rpsM (Small ribosomal subunit protein uS13), Klebsiella pneumoniae

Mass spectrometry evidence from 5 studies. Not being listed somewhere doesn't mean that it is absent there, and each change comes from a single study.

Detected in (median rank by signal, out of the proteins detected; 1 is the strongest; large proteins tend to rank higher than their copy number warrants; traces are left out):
* cultured cells  no. 85 of 1700 (5 studies, 35 to 410)

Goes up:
* lyophilized vs flash-frozen cell pellets before bead-beating — cultured Klebsiella pneumoniae multi-drug resistant clinical isolate KC32 cells grown in LB broth — 2.3× (n=5)
* lyophilized vs flash-frozen cell pellets before bead-beating — cultured Klebsiella pneumoniae multi-drug resistant clinical isolate KC89 cells grown in LB broth — 2.4× (n=3)